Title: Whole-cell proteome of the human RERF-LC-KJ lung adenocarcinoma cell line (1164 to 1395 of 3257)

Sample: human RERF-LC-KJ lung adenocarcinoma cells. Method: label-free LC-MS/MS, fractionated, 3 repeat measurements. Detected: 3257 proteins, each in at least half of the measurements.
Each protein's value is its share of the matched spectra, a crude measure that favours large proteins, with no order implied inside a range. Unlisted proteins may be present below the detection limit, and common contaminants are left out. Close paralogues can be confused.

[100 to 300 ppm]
Symbol	Protein
AARS2	Alanine--tRNA ligase, mitochondrial
AASDHPPT	L-aminoadipate-semialdehyde dehydrogenase-phosphopantetheinyl transferase
ABCF3	ATP-binding cassette sub-family F member 3
ACACA	Acetyl-CoA carboxylase 1
ACO1	Cytoplasmic aconitate hydratase
ACP2	Lysosomal acid phosphatase
ACTR3	Actin-related protein 3
AIMP2	Aminoacyl tRNA synthase complex-interacting multifunctional protein 2
AK3	GTP:AMP phosphotransferase AK3, mitochondrial
AKR7A2	Aflatoxin B1 aldehyde reductase member 2
ANXA7	Annexin A7
AP3D1	AP-3 complex subunit delta-1
API5	Apoptosis inhibitor 5
APMAP	Adipocyte plasma membrane-associated protein
ARFIP2	Arfaptin-2
ARHGAP29	Rho GTPase-activating protein 29
ARL3	ADP-ribosylation factor-like protein 3
ARPC5	Actin-related protein 2/3 complex subunit 5
ATP1B1	Sodium/potassium-transporting ATPase subunit beta-1
ATP5PD	ATP synthase peripheral stalk subunit d, mitochondrial
BCR	Breakpoint cluster region protein
BID	BH3-interacting domain death agonist
BTF3	Transcription factor BTF3
BTF3L4	Transcription factor BTF3 homolog 4
BZW2	eIF5-mimic protein 1
CAPZA2	F-actin-capping protein subunit alpha-2
CAT	Catalase
CCDC124	Coiled-coil domain-containing protein 124
CHMP1B	Charged multivesicular body protein 1b
CNDP2	Cytosolic non-specific dipeptidase
CNPY2	Protein canopy homolog 2
COASY	Bifunctional coenzyme A synthase
COPS7A	COP9 signalosome complex subunit 7a
CPOX	Oxygen-dependent coproporphyrinogen-III oxidase, mitochondrial
CSNK2A2	Casein kinase II subunit alpha'
CUL1	Cullin-1
CUL3	Cullin-3
CYC1	Cytochrome c1, heme protein, mitochondrial
DAP3	Small ribosomal subunit protein mS29
DENR	Density-regulated protein
DHX30	ATP-dependent RNA helicase DHX30
DIS3	Exosome complex exonuclease RRP44
DNAJB6	DnaJ homolog subfamily B member 6
DNAJC9	DnaJ homolog subfamily C member 9
DNM1L	Dynamin-1-like protein
DNPH1	5-hydroxymethyl-dUMP N-hydrolase
DNTTIP2	Deoxynucleotidyltransferase terminal-interacting protein 2
DPM1	Dolichol-phosphate mannosyltransferase subunit 1
DYNC1LI2	Cytoplasmic dynein 1 light intermediate chain 2
EBNA1BP2	Probable rRNA-processing protein EBP2
EDC4	Enhancer of mRNA-decapping protein 4
EIF3K	Eukaryotic translation initiation factor 3 subunit K
ENOPH1	Enolase-phosphatase E1
ERAP1	Endoplasmic reticulum aminopeptidase 1
ERLIN2	Erlin-2
ETF1	Eukaryotic peptide chain release factor subunit 1
ETHE1	Persulfide dioxygenase ETHE1, mitochondrial
FAM114A2	Protein FAM114A2
FAM177A1	Protein FAM177A1
FAM3C	Protein FAM3C
FUS	RNA-binding protein FUS
GALK1	Galactokinase
GCLM	Glutamate--cysteine ligase regulatory subunit
GNS	N-acetylglucosamine-6-sulfatase
GOLPH3	Golgi phosphoprotein 3
GORASP2	Golgi reassembly-stacking protein 2
GSS	Glutathione synthetase
GSTM3	Glutathione S-transferase Mu 3
GUSB	Beta-glucuronidase
H2AZ1	Histone H2A.Z
HCFC1	Host cell factor 1
HK2	Hexokinase-2
HMGA1	High mobility group protein HMG-I/HMG-Y
HMGN1	Non-histone chromosomal protein HMG-14
HMOX2	Heme oxygenase 2
HPCAL1	Hippocalcin-like protein 1
IPO11	Importin-11
IRGQ	Immunity-related GTPase family Q protein
LAMP1	Lysosome-associated membrane glycoprotein 1
LEMD2	LEM domain-containing protein 2
LLGL2	LLGL scribble cell polarity complex component 2
LMNB2	Lamin-B2
LNPEP	Leucyl-cystinyl aminopeptidase
LXN	Latexin
MAT2A	S-adenosylmethionine synthase isoform type-2
MAT2B	Methionine adenosyltransferase 2 subunit beta
MCTS1	Malignant T-cell-amplified sequence 1
METAP2	Methionine aminopeptidase 2
MIA2	Melanoma inhibitory activity protein 2
MON2	Protein MON2 homolog
MPST	3-mercaptopyruvate sulfurtransferase
MRPL12	Large ribosomal subunit protein bL12m
MRPL22	Large ribosomal subunit protein uL22m
MRPS31	Small ribosomal subunit protein mS31
MRPS7	Small ribosomal subunit protein uS7m
MTCH2	Mitochondrial carrier homolog 2
MYO18A	Unconventional myosin-XVIIIa
MYO1B	Unconventional myosin-Ib
NCAPD2	Condensin complex subunit 1
NCBP1	Nuclear cap-binding protein subunit 1
NCLN	BOS complex subunit NCLN
NDRG1	Protein NDRG1
NDUFAF2	NADH dehydrogenase [ubiquinone] 1 alpha subcomplex assembly factor 2
NDUFS8	NADH dehydrogenase [ubiquinone] iron-sulfur protein 8, mitochondrial
NDUFV2	NADH dehydrogenase [ubiquinone] flavoprotein 2, mitochondrial
NHERF2	Na(+)/H(+) exchange regulatory cofactor NHE-RF2
NIPSNAP1	Protein NipSnap homolog 1
NME3	Nucleoside diphosphate kinase 3
NPLOC4	Nuclear protein localization protein 4 homolog
NQO2	Ribosyldihydronicotinamide dehydrogenase [quinone]
NRBP1	Nuclear receptor-binding protein
NUDT21	Cleavage and polyadenylation specificity factor subunit 5
NUFIP2	FMR1-interacting protein NUFIP2
NUMB	Protein numb homolog
OCIAD1	OCIA domain-containing protein 1
OSBP	Oxysterol-binding protein 1
PABPC4	Polyadenylate-binding protein 4
PACSIN2	Protein kinase C and casein kinase substrate in neurons protein 2
PAFAH1B1	Platelet-activating factor acetylhydrolase IB subunit beta
PAIP1	Polyadenylate-binding protein-interacting protein 1
PCK2	Phosphoenolpyruvate carboxykinase [GTP], mitochondrial
PDCD5	Programmed cell death protein 5
PEX19	Peroxisomal biogenesis factor 19
PFDN2	Prefoldin subunit 2
PFDN5	Prefoldin subunit 5
PGAM5	Serine/threonine-protein phosphatase PGAM5, mitochondrial
PKP2	Plakophilin-2
PLPBP	Pyridoxal phosphate homeostasis protein
POLDIP2	Polymerase delta-interacting protein 2
PPCS	Phosphopantothenate--cysteine ligase
PPIL1	Peptidyl-prolyl cis-trans isomerase-like 1
PPP2R5D	Serine/threonine-protein phosphatase 2A 56 kDa regulatory subunit delta isoform
PRKAB1	5'-AMP-activated protein kinase subunit beta-1
PRKAG1	5'-AMP-activated protein kinase subunit gamma-1
PRPF3	U4/U6 small nuclear ribonucleoprotein Prp3
PRPSAP1	Phosphoribosyl pyrophosphate synthase-associated protein 1
PSMC4	26S proteasome regulatory subunit 6B
PSMD4	26S proteasome non-ATPase regulatory subunit 4
PSMD7	26S proteasome non-ATPase regulatory subunit 7
PSMD9	26S proteasome non-ATPase regulatory subunit 9
PSPH	Phosphoserine phosphatase
PTK7	Inactive tyrosine-protein kinase 7
PTPN11	Tyrosine-protein phosphatase non-receptor type 11
PTRH2	Peptidyl-tRNA hydrolase 2, mitochondrial
PXDN	Peroxidasin homolog
PXN	Paxillin
RAB31	Ras-related protein Rab-31
RAB3GAP1	Rab3 GTPase-activating protein catalytic subunit
RAB8A	Ras-related protein Rab-8A
RAP1A	Ras-related protein Rap-1A
RELA	Transcription factor p65
RMDN3	Regulator of microtubule dynamics protein 3
RPL10	Large ribosomal subunit protein uL16
RPL19	Large ribosomal subunit protein eL19
RPL29	Large ribosomal subunit protein eL29
RPL32	Large ribosomal subunit protein eL32
RPL34	Large ribosomal subunit protein eL34
RPL36	Large ribosomal subunit protein eL36
RPLP1	Large ribosomal subunit protein P1
RPRD2	Regulation of nuclear pre-mRNA domain-containing protein 2
RPS12	Small ribosomal subunit protein eS12
RPS27	Small ribosomal subunit protein eS27
RTCA	RNA 3'-terminal phosphate cyclase
S100A10	Protein S100-A10
S100A13	Protein S100-A13
SCRIB	Protein scribble homolog
SDF2L1	Stromal cell-derived factor 2-like protein 1
SEC24D	Protein transport protein Sec24D
SEC61A1	Protein transport protein Sec61 subunit alpha isoform 1
SF1	Splicing factor 1
SF3A3	Splicing factor 3A subunit 3
SGTA	Small glutamine-rich tetratricopeptide repeat-containing protein alpha
SH3GL1	Endophilin-A2
SKIC2	Superkiller complex protein 2
SKIC3	Superkiller complex protein 3
SKP1	S-phase kinase-associated protein 1
SLC25A13	Electrogenic aspartate/glutamate antiporter SLC25A13, mitochondrial
SLC38A10	Solute carrier family 38 member 10
SLC4A1AP	Kanadaptin
SMARCD2	SWI/SNF-related matrix-associated actin-dependent regulator of chromatin subfamily D member 2
SNRPB2	U2 small nuclear ribonucleoprotein B''
SNRPD1	Small nuclear ribonucleoprotein Sm D1
SNRPD2	Small nuclear ribonucleoprotein Sm D2
SOD1	Superoxide dismutase [Cu-Zn]
SOD2	Superoxide dismutase [Mn], mitochondrial
SORD	Sorbitol dehydrogenase
SPCS3	Signal peptidase complex subunit 3
SRP14	Signal recognition particle 14 kDa protein
SRPRA	Signal recognition particle receptor subunit alpha
SRSF3	Serine/arginine-rich splicing factor 3
ST13	Hsc70-interacting protein
STAM2	Signal transducing adapter molecule 2
STIM1	Stromal interaction molecule 1
STT3B	Dolichyl-diphosphooligosaccharide--protein glycosyltransferase subunit STT3B
SUCLG1	Succinate--CoA ligase [ADP/GDP-forming] subunit alpha, mitochondrial
SUPT16H	FACT complex subunit SPT16
TARDBP	TAR DNA-binding protein 43
TBCA	Tubulin-specific chaperone A
TES	Testin
TIMM50	Mitochondrial import inner membrane translocase subunit TIM50
TM9SF2	Transmembrane 9 superfamily member 2
TM9SF3	Transmembrane 9 superfamily member 3
TMED5	Transmembrane emp24 domain-containing protein 5
TMEM245	Transmembrane protein 245
TMEM263	Transmembrane protein 263
TMF1	TATA element modulatory factor
TNPO3	Transportin-3
TOMM40	Mitochondrial import receptor subunit TOM40 homolog
TSC22D2	TSC22 domain family protein 2
TSR1	Pre-rRNA-processing protein TSR1 homolog
TWF2	Twinfilin-2
TXLNA	Alpha-taxilin
TXNDC12	Thioredoxin domain-containing protein 12
TXNDC9	Thioredoxin domain-containing protein 9
U2AF2	Splicing factor U2AF 65 kDa subunit
UBE2I	SUMO-conjugating enzyme UBC9
UBE2K	Ubiquitin-conjugating enzyme E2 K
UBE2V2	Ubiquitin-conjugating enzyme E2 variant 2
UBXN1	UBX domain-containing protein 1
UBXN4	UBX domain-containing protein 4
UCHL3	Ubiquitin carboxyl-terminal hydrolase isozyme L3
USP24	Ubiquitin carboxyl-terminal hydrolase 24
USP9X	Ubiquitin carboxyl-terminal hydrolase 9X
VASP	Vasodilator-stimulated phosphoprotein
VTA1	Vacuolar protein sorting-associated protein VTA1 homolog
VWA5A	von Willebrand factor A domain-containing protein 5A
WBP11	WW domain-binding protein 11
XPOT	Exportin-T
XRN2	5'-3' exoribonuclease 2
ZFR	Zinc finger RNA-binding protein
ZMPSTE24	CAAX prenyl protease 1 homolog
ZNF326	DBIRD complex subunit ZNF326